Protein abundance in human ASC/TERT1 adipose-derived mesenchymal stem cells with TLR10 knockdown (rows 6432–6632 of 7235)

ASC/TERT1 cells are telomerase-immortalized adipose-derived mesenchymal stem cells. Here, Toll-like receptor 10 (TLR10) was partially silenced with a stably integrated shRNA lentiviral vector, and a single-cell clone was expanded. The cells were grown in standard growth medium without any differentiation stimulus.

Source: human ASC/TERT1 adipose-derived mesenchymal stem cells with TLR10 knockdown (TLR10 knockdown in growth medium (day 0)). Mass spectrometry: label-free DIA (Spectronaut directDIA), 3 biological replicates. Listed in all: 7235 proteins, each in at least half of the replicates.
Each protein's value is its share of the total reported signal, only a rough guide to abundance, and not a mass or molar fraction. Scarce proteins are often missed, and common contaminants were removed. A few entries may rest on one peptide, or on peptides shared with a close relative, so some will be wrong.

| Rank | Symbol | Accession | Protein name | Amount (ppm) | Found in |
| --- | --- | --- | --- | --- | --- |
| 6432 | CAB39L | Q9H9S4 | Calcium-binding protein 39-like | 3.4 | 3/3 |
| 6433 | NR2C2 | P49116 | Nuclear receptor subfamily 2 group C member 2 | 3.4 | 3/3 |
| 6434 | MNT | Q99583 | Max-binding protein MNT | 3.4 | 3/3 |
| 6435 | OLAH | Q9NV23 | S-acyl fatty acid synthase thioesterase, medium chain | 3.4 | 2/3 |
| 6436 | MTRR | Q9UBK8 | Methionine synthase reductase | 3.4 | 3/3 |
| 6437 | EPHB3 | P54753 | Ephrin type-B receptor 3 | 3.4 | 2/3 |
| 6438 | ZNF106 | Q9H2Y7 | Zinc finger protein 106 | 3.4 | 3/3 |
| 6439 | HMCES | Q96FZ2 | Abasic site processing protein HMCES | 3.4 | 3/3 |
| 6440 | TECPR1 | Q7Z6L1 | Tectonin beta-propeller repeat-containing protein 1 | 3.4 | 3/3 |
| 6441 | WDTC1 | Q8N5D0 | WD and tetratricopeptide repeats protein 1 | 3.4 | 3/3 |
| 6442 | TRIM33 | Q9UPN9 | E3 ubiquitin-protein ligase TRIM33 | 3.4 | 3/3 |
| 6443 | MORC2 | Q9Y6X9 | ATPase MORC2 | 3.4 | 3/3 |
| 6444 | SNX16 | P57768 | Sorting nexin-16 | 3.4 | 2/3 |
| 6445 | ZNF800 | Q2TB10 | Zinc finger protein 800 | 3.4 | 3/3 |
| 6446 | PTP4A1 | Q93096 | Protein tyrosine phosphatase type IVA 1 | 3.4 | 3/3 |
| 6447 | HCFC2 | Q9Y5Z7 | Host cell factor 2 | 3.4 | 3/3 |
| 6448 | ANKRD13D | Q6ZTN6 | Ankyrin repeat domain-containing protein 13D | 3.4 | 3/3 |
| 6449 | MT-ND3 | P03897 | NADH-ubiquinone oxidoreductase chain 3 | 3.4 | 2/3 |
| 6450 | POLA2 | Q14181 | DNA polymerase alpha subunit B | 3.4 | 3/3 |
| 6451 | ZYG11B | Q9C0D3 | Protein zyg-11 homolog B | 3.4 | 3/3 |
| 6452 | MAPK8 | P45983 | Mitogen-activated protein kinase 8 | 3.4 | 3/3 |
| 6453 | MON1B | Q7L1V2 | Vacuolar fusion protein MON1 homolog B | 3.4 | 3/3 |
| 6454 | TBL1X | O60907 | F-box-like/WD repeat-containing protein TBL1X | 3.4 | 3/3 |
| 6455 | SP110 | Q9HB58 | Sp110 nuclear body protein | 3.4 | 3/3 |
| 6456 | NUDT6 | P53370 | Nucleoside diphosphate-linked moiety X motif 6 | 3.4 | 3/3 |
| 6457 | NCALD | P61601 | Neurocalcin-delta | 3.4 | 2/3 |
| 6458 | C8orf88 | P0DMB2 | Uncharacterized protein C8orf88 | 3.4 | 2/3 |
| 6459 | TRMT10A | Q8TBZ6 | tRNA methyltransferase 10 homolog A | 3.4 | 3/3 |
| 6460 | MAP4K2 | Q12851 | Mitogen-activated protein kinase kinase kinase kinase 2 | 3.4 | 2/3 |
| 6461 | IFT80 | Q9P2H3 | Intraflagellar transport protein 80 homolog | 3.4 | 3/3 |
| 6462 | TAF1 | P21675 | Transcription initiation factor TFIID subunit 1 | 3.4 | 3/3 |
| 6463 | DOCK4 | Q8N1I0 | Dedicator of cytokinesis protein 4 | 3.4 | 3/3 |
| 6464 | RET | P07949 | Proto-oncogene tyrosine-protein kinase receptor Ret | 3.4 | 3/3 |
| 6465 | SETMAR | Q53H47 | Histone-lysine N-methyltransferase SETMAR | 3.4 | 2/3 |
| 6466 | TMCO4 | Q5TGY1 | Transmembrane and coiled-coil domain-containing protein 4 | 3.4 | 3/3 |
| 6467 | PIP4P1 | Q86T03 | Type 1 phosphatidylinositol 4,5-bisphosphate 4-phosphatase | 3.4 | 3/3 |
| 6468 | KANK1 | Q14678 | KN motif and ankyrin repeat domain-containing protein 1 | 3.4 | 3/3 |
| 6469 | EBF2 | Q9HAK2 | Transcription factor COE2 | 3.3 | 3/3 |
| 6470 | NIN | Q8N4C6 | Ninein | 3.3 | 3/3 |
| 6471 | MLKL | Q8NB16 | Mixed lineage kinase domain-like protein | 3.3 | 3/3 |
| 6472 | SPOCK1 | Q08629 | Testican-1 | 3.3 | 3/3 |
| 6473 | AMACR | Q9UHK6 | Alpha-methylacyl-CoA racemase | 3.3 | 3/3 |
| 6474 | KBTBD4 | Q9NVX7 | Kelch repeat and BTB domain-containing protein 4 | 3.3 | 3/3 |
| 6475 | CLN3 | Q13286 | Battenin | 3.3 | 3/3 |
| 6476 | ANKRD54 | Q6NXT1 | Ankyrin repeat domain-containing protein 54 | 3.3 | 3/3 |
| 6477 | PLEKHM1 | Q9Y4G2 | Pleckstrin homology domain-containing family M member 1 | 3.3 | 3/3 |
| 6478 | NABP2 | Q9BQ15 | SOSS complex subunit B1 | 3.3 | 3/3 |
| 6479 | CDIPT | O14735 | CDP-diacylglycerol--inositol 3-phosphatidyltransferase | 3.3 | 3/3 |
| 6480 | SLC2A3 | P11169 | Solute carrier family 2, facilitated glucose transporter member 3 | 3.3 | 3/3 |
| 6481 | PRCC | Q92733 | Proline-rich protein PRCC | 3.3 | 3/3 |
| 6482 | ADARB1 | P78563 | Double-stranded RNA-specific editase 1 | 3.3 | 3/3 |
| 6483 | CDKAL1 | Q5VV42 | Threonylcarbamoyladenosine tRNA methylthiotransferase | 3.3 | 3/3 |
| 6484 | DNAJC14 | Q6Y2X3 | DnaJ homolog subfamily C member 14 | 3.3 | 2/3 |
| 6485 | MICAL3 | Q7RTP6 | [F-actin]-monooxygenase MICAL3 | 3.3 | 3/3 |
| 6486 | HMG20B | Q9P0W2 | SWI/SNF-related matrix-associated actin-dependent regulator of chromatin subfamily E member 1-related | 3.3 | 3/3 |
| 6487 | MTMR1 | Q13613 | Phosphatidylinositol-3-phosphate phosphatase MTMR1 | 3.3 | 3/3 |
| 6488 | AP5S1 | Q9NUS5 | AP-5 complex subunit sigma-1 | 3.3 | 3/3 |
| 6489 | PRIM1 | P49642 | DNA primase small subunit | 3.3 | 3/3 |
| 6490 | SREBF1 | P36956 | Sterol regulatory element-binding protein 1 | 3.3 | 3/3 |
| 6491 | PSD3 | Q9NYI0 | PH and SEC7 domain-containing protein 3 | 3.3 | 3/3 |
| 6492 | UPRT | Q96BW1 | Uracil phosphoribosyltransferase homolog | 3.3 | 3/3 |
| 6493 | CAPN15 | O75808 | Calpain-15 | 3.3 | 3/3 |
| 6494 | WASF1 | Q92558 | Actin-binding protein WASF1 | 3.3 | 2/3 |
| 6495 | COX18 | Q8N8Q8 | Cytochrome c oxidase assembly protein COX18, mitochondrial | 3.3 | 3/3 |
| 6496 | KATNB1 | Q9BVA0 | Katanin p80 WD40 repeat-containing subunit B1 | 3.3 | 3/3 |
| 6497 | WDR89 | Q96FK6 | WD repeat-containing protein 89 | 3.3 | 3/3 |
| 6498 | XYLB | O75191 | Xylulose kinase | 3.3 | 3/3 |
| 6499 | EFNA5 | P52803 | Ephrin-A5 | 3.3 | 3/3 |
| 6500 | DSN1 | Q9H410 | Kinetochore-associated protein DSN1 homolog | 3.3 | 3/3 |
| 6501 | TRPT1 | Q86TN4 | tRNA 2'-phosphotransferase 1 | 3.2 | 3/3 |
| 6502 | ADCY9 | O60503 | Adenylate cyclase type 9 | 3.2 | 3/3 |
| 6503 | ING4 | Q9UNL4 | Inhibitor of growth protein 4 | 3.2 | 3/3 |
| 6504 | NUBPL | Q8TB37 | Iron-sulfur cluster transfer protein NUBPL | 3.2 | 3/3 |
| 6505 | ANKRD44 | Q8N8A2 | Serine/threonine-protein phosphatase 6 regulatory ankyrin repeat subunit B | 3.2 | 3/3 |
| 6506 | SAP30 | O75446 | Histone deacetylase complex subunit SAP30 | 3.2 | 2/3 |
| 6507 | FBXW8 | Q8N3Y1 | F-box/WD repeat-containing protein 8 | 3.2 | 3/3 |
| 6508 | KAT6B | Q8WYB5 | Histone acetyltransferase KAT6B | 3.2 | 3/3 |
| 6509 | ARL5B | Q96KC2 | ADP-ribosylation factor-like protein 5B | 3.2 | 3/3 |
| 6510 | ATXN7L3 | Q14CW9 | Ataxin-7-like protein 3 | 3.2 | 3/3 |
| 6511 | AIFM2 | Q9BRQ8 | Ferroptosis suppressor protein 1 | 3.2 | 2/3 |
| 6512 | ZNF22 | P17026 | Zinc finger protein 22 | 3.2 | 3/3 |
| 6513 | FBXO45 | P0C2W1 | F-box/SPRY domain-containing protein 1 | 3.2 | 3/3 |
| 6514 | TAF5L | O75529 | TAF5-like RNA polymerase II p300/CBP-associated factor-associated factor 65 kDa subunit 5L | 3.2 | 3/3 |
| 6515 | TATDN3 | Q17R31 | Deoxyribonuclease TATDN3 | 3.2 | 3/3 |
| 6516 | GTPBP2 | Q9BX10 | GTP-binding protein 2 | 3.2 | 2/3 |
| 6517 | CREG1 | O75629 | Protein CREG1 | 3.2 | 3/3 |
| 6518 | SIGMAR1 | Q99720 | Sigma non-opioid intracellular receptor 1 | 3.2 | 3/3 |
| 6519 | ZDHHC6 | Q9H6R6 | Palmitoyltransferase ZDHHC6 | 3.2 | 2/3 |
| 6520 | DGKQ | P52824 | Diacylglycerol kinase theta | 3.2 | 2/3 |
| 6521 | FOXO3 | O43524 | Forkhead box protein O3 | 3.2 | 3/3 |
| 6522 | TRPC4AP | Q8TEL6 | Short transient receptor potential channel 4-associated protein | 3.2 | 3/3 |
| 6523 | RAB43 | Q86YS6 | Ras-related protein Rab-43 | 3.2 | 2/3 |
| 6524 | AP4B1 | Q9Y6B7 | AP-4 complex subunit beta-1 | 3.2 | 2/3 |
| 6525 | RNGTT | O60942 | mRNA-capping enzyme | 3.2 | 3/3 |
| 6526 | FAM167A | Q96KS9 | Protein FAM167A | 3.2 | 3/3 |
| 6527 | KRIT1 | O00522 | Krev interaction trapped protein 1 | 3.2 | 3/3 |
| 6528 | PPP1R13L | Q8WUF5 | RelA-associated inhibitor | 3.2 | 3/3 |
| 6529 | NCOA2 | Q15596 | Nuclear receptor coactivator 2 | 3.2 | 3/3 |
| 6530 | POSTN | Q15063 | Periostin | 3.2 | 2/3 |
| 6531 | ARID4A | P29374 | AT-rich interactive domain-containing protein 4A | 3.1 | 2/3 |
| 6532 | GM2A | P17900 | Ganglioside GM2 activator | 3.1 | 2/3 |
| 6533 | RHBDD1 | Q8TEB9 | Rhomboid-related protein 4 | 3.1 | 3/3 |
| 6534 | CDK14 | O94921 | Cyclin-dependent kinase 14 | 3.1 | 3/3 |
| 6535 | CCDC28A | Q8IWP9 | Coiled-coil domain-containing protein 28A | 3.1 | 3/3 |
| 6536 | FGD4 | Q96M96 | FYVE, RhoGEF and PH domain-containing protein 4 | 3.1 | 3/3 |
| 6537 | TTC17 | Q96AE7 | Tetratricopeptide repeat protein 17 | 3.1 | 3/3 |
| 6538 | DHX40 | Q8IX18 | Probable ATP-dependent RNA helicase DHX40 | 3.1 | 3/3 |
| 6539 | ZMYM3 | Q14202 | Zinc finger MYM-type protein 3 | 3.1 | 3/3 |
| 6540 | ZDHHC3 | Q9NYG2 | Palmitoyltransferase ZDHHC3 | 3.1 | 2/3 |
| 6541 | CRACR2A | Q9BSW2 | EF-hand calcium-binding domain-containing protein 4B | 3.1 | 3/3 |
| 6542 | TSPYL1 | Q9H0U9 | Testis-specific Y-encoded-like protein 1 | 3.1 | 3/3 |
| 6543 | GALNT10 | Q86SR1 | Polypeptide N-acetylgalactosaminyltransferase 10 | 3.1 | 3/3 |
| 6544 | SPATA31D1 | Q6ZQQ2 | Spermatogenesis-associated protein 31D1 | 3.1 | 2/3 |
| 6545 | CCDC186 | Q7Z3E2 | Coiled-coil domain-containing protein 186 | 3.1 | 3/3 |
| 6546 | SEPSECS | Q9HD40 | O-phosphoseryl-tRNA(Sec) selenium transferase | 3.1 | 3/3 |
| 6547 | IFT140 | Q96RY7 | Intraflagellar transport protein 140 homolog | 3.1 | 3/3 |
| 6548 | TMCO3 | Q6UWJ1 | Transmembrane and coiled-coil domain-containing protein 3 | 3.1 | 2/3 |
| 6549 | AGO4 | Q9HCK5 | Protein argonaute-4 | 3.1 | 2/3 |
| 6550 | MAN1A2 | O60476 | Mannosyl-oligosaccharide 1,2-alpha-mannosidase IB | 3.1 | 3/3 |
| 6551 | PIAS4 | Q8N2W9 | E3 SUMO-protein ligase PIAS4 | 3.1 | 3/3 |
| 6552 | TMEM101 | Q96IK0 | Transmembrane protein 101 | 3.1 | 3/3 |
| 6553 | CLEC16A | Q2KHT3 | Protein CLEC16A | 3.1 | 3/3 |
| 6554 | RNF13 | O43567 | E3 ubiquitin-protein ligase RNF13 | 3.1 | 2/3 |
| 6555 | TIMM17A | Q99595 | Mitochondrial import inner membrane translocase subunit Tim17-A | 3.1 | 2/3 |
| 6556 | DKK1 | O94907 | Dickkopf-related protein 1 | 3.1 | 3/3 |
| 6557 | PLEKHB2 | Q96CS7 | Pleckstrin homology domain-containing family B member 2 | 3.1 | 3/3 |
| 6558 | FSTL4 | Q6MZW2 | Follistatin-related protein 4 | 3.1 | 2/3 |
| 6559 | CCDC137 | Q6PK04 | Coiled-coil domain-containing protein 137 | 3.1 | 3/3 |
| 6560 | GOLM1 | Q8NBJ4 | Golgi membrane protein 1 | 3.1 | 3/3 |
| 6561 | NT5C3A | Q9H0P0 | Cytosolic 5'-nucleotidase 3A | 3 | 3/3 |
| 6562 | GALNT4 | Q8N4A0 | Polypeptide N-acetylgalactosaminyltransferase 4 | 3 | 3/3 |
| 6563 | HAUS1 | Q96CS2 | HAUS augmin-like complex subunit 1 | 3 | 3/3 |
| 6564 | SPESP1 | Q6UW49 | Sperm equatorial segment protein 1 | 3 | 3/3 |
| 6565 | MEGF8 | Q7Z7M0 | Multiple epidermal growth factor-like domains protein 8 | 3 | 2/3 |
| 6566 | PRR16 | Q569H4 | Protein Largen | 3 | 3/3 |
| 6567 | PAN3 | Q58A45 | PAN2-PAN3 deadenylation complex subunit PAN3 | 3 | 3/3 |
| 6568 | THBS4 | P35443 | Thrombospondin-4 | 3 | 2/3 |
| 6569 | CEPT1 | Q9Y6K0 | Choline/ethanolaminephosphotransferase 1 | 3 | 2/3 |
| 6570 | MCRIP2 | Q9BUT9 | MAPK regulated corepressor interacting protein 2 | 3 | 2/3 |
| 6571 | MTTP | P55157 | Microsomal triglyceride transfer protein large subunit | 3 | 2/3 |
| 6572 | VPS54 | Q9P1Q0 | Vacuolar protein sorting-associated protein 54 | 3 | 2/3 |
| 6573 | DLG5 | Q8TDM6 | Disks large homolog 5 | 3 | 3/3 |
| 6574 | ADSS1 | Q8N142 | Adenylosuccinate synthetase isozyme 1 | 3 | 3/3 |
| 6575 | BRPF3 | Q9ULD4 | Bromodomain and PHD finger-containing protein 3 | 3 | 3/3 |
| 6576 | KMT2D | O14686 | Histone-lysine N-methyltransferase 2D | 3 | 3/3 |
| 6577 | R3HDM2 | Q9Y2K5 | R3H domain-containing protein 2 | 3 | 3/3 |
| 6578 | UNC50 | Q53HI1 | Protein unc-50 homolog | 3 | 2/3 |
| 6579 | SMARCAD1 | Q9H4L7 | SWI/SNF-related matrix-associated actin-dependent regulator of chromatin subfamily A containing DEAD/H box 1 | 3 | 3/3 |
| 6580 | SVEP1 | Q4LDE5 | Sushi, von Willebrand factor type A, EGF and pentraxin domain-containing protein 1 | 3 | 2/3 |
| 6581 | EAPP | Q56P03 | E2F-associated phosphoprotein | 3 | 3/3 |
| 6582 | FAM111A | Q96PZ2 | Serine protease FAM111A | 3 | 2/3 |
| 6583 | CEP350 | Q5VT06 | Centrosome-associated protein 350 | 3 | 3/3 |
| 6584 | SPRY4 | Q9C004 | Protein sprouty homolog 4 | 3 | 3/3 |
| 6585 | LMTK2 | Q8IWU2 | Serine/threonine-protein kinase LMTK2 | 3 | 2/3 |
| 6586 | TDRD3 | Q9H7E2 | Tudor domain-containing protein 3 | 3 | 3/3 |
| 6587 | RBM23 | Q86U06 | Probable RNA-binding protein 23 | 3 | 3/3 |
| 6588 | CTTNBP2 | Q8WZ74 | Cortactin-binding protein 2 | 3 | 3/3 |
| 6589 | CORO2B | Q9UQ03 | Coronin-2B | 3 | 3/3 |
| 6590 | DMXL2 | Q8TDJ6 | DmX-like protein 2 | 3 | 3/3 |
| 6591 | ANKIB1 | Q9P2G1 | Ankyrin repeat and IBR domain-containing protein 1 | 3 | 3/3 |
| 6592 | CDYL | Q9Y232 | Chromodomain Y-like protein | 2.9 | 3/3 |
| 6593 | GPRIN1 | Q7Z2K8 | G protein-regulated inducer of neurite outgrowth 1 | 2.9 | 2/3 |
| 6594 | FBH1 | Q8NFZ0 | F-box DNA helicase 1 | 2.9 | 3/3 |
| 6595 | KIF16B | Q96L93 | Kinesin-like protein KIF16B | 2.9 | 3/3 |
| 6596 | ITPKA | P23677 | Inositol-trisphosphate 3-kinase A | 2.9 | 3/3 |
| 6597 | JMJD1C | Q15652 | Probable JmjC domain-containing histone demethylation protein 2C | 2.9 | 3/3 |
| 6598 | TGFBRAP1 | Q8WUH2 | Transforming growth factor-beta receptor-associated protein 1 | 2.9 | 3/3 |
| 6599 | TLCD3A | Q8TBR7 | TLC domain-containing protein 3A | 2.9 | 3/3 |
| 6600 | TBX15 | Q96SF7 | T-box transcription factor TBX15 | 2.9 | 3/3 |
| 6601 | CRISPLD2 | Q9H0B8 | Cysteine-rich secretory protein LCCL domain-containing 2 | 2.9 | 3/3 |
| 6602 | CADM1 | Q9BY67 | Cell adhesion molecule 1 | 2.9 | 2/3 |
| 6603 | DIS3L | Q8TF46 | DIS3-like exonuclease 1 | 2.9 | 2/3 |
| 6604 | LRP1B | Q9NZR2 | Low-density lipoprotein receptor-related protein 1B | 2.9 | 3/3 |
| 6605 | PPP1R12B | O60237 | Protein phosphatase 1 regulatory subunit 12B | 2.9 | 3/3 |
| 6606 | ASAP3 | Q8TDY4 | Arf-GAP with SH3 domain, ANK repeat and PH domain-containing protein 3 | 2.9 | 3/3 |
| 6607 | DSG2 | Q14126 | Desmoglein-2 | 2.9 | 3/3 |
| 6608 | DPYSL4 | O14531 | Dihydropyrimidinase-related protein 4 | 2.9 | 3/3 |
| 6609 | SLC9A7 | Q96T83 | Sodium/hydrogen exchanger 7 | 2.9 | 3/3 |
| 6610 | FST | P19883 | Follistatin | 2.9 | 3/3 |
| 6611 | PRAMEF17 | Q5VTA0 | PRAME family member 17 | 2.9 | 3/3 |
| 6612 | CEP250 | Q9BV73 | Centrosome-associated protein CEP250 | 2.9 | 3/3 |
| 6613 | GPR179 | Q6PRD1 | Probable G-protein coupled receptor 179 | 2.9 | 3/3 |
| 6614 | SDE2 | Q6IQ49 | Splicing regulator SDE2 | 2.9 | 3/3 |
| 6615 | CENPV | Q7Z7K6 | Centromere protein V | 2.9 | 3/3 |
| 6616 | ANKRD16 | Q6P6B7 | Ankyrin repeat domain-containing protein 16 | 2.9 | 3/3 |
| 6617 | ANKS1A | Q92625 | Ankyrin repeat and SAM domain-containing protein 1A | 2.8 | 3/3 |
| 6618 | NEK11 | Q8NG66 | Serine/threonine-protein kinase Nek11 | 2.8 | 3/3 |
| 6619 | BNIP3 | Q12983 | BCL2/adenovirus E1B 19 kDa protein-interacting protein 3 | 2.8 | 3/3 |
| 6620 | MAN2A2 | P49641 | Alpha-mannosidase 2x | 2.8 | 3/3 |
| 6621 | FASTKD2 | Q9NYY8 | FAST kinase domain-containing protein 2, mitochondrial | 2.8 | 3/3 |
| 6622 | ATP7A | Q04656 | Copper-transporting ATPase 1 | 2.8 | 3/3 |
| 6623 | DDX51 | Q8N8A6 | ATP-dependent RNA helicase DDX51 | 2.8 | 3/3 |
| 6624 | ZNF652 | Q9Y2D9 | Zinc finger protein 652 | 2.8 | 3/3 |
| 6625 | TAF4 | O00268 | Transcription initiation factor TFIID subunit 4 | 2.8 | 3/3 |
| 6626 | NTHL1 | P78549 | Endonuclease III-like protein 1 | 2.8 | 3/3 |
| 6627 | TAOK2 | Q9UL54 | Serine/threonine-protein kinase TAO2 | 2.8 | 3/3 |
| 6628 | PRDM11 | Q9NQV5 | PR domain-containing protein 11 | 2.8 | 2/3 |
| 6629 | RRAGB | Q5VZM2 | Ras-related GTP-binding protein B | 2.8 | 3/3 |
| 6630 | KLHL42 | Q9P2K6 | Kelch-like protein 42 | 2.8 | 3/3 |
| 6631 | HLTF | Q14527 | Helicase-like transcription factor | 2.8 | 3/3 |
| 6632 | PIBF1 | Q8WXW3 | Progesterone-induced-blocking factor 1 | 2.8 | 3/3 |